## Mytilus galloprovincialis MGAL_10B048999, Cullin-associated NEDD8-dissociated protein 1

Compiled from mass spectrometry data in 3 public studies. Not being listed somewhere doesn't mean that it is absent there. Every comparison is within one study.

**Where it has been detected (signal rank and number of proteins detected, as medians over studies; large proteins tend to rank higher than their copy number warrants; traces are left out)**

gill — #190 of 3600 (1 study)
oocytes — #340 of 2700 (1 study)
hemocytes — #270 of 1100 (1 study)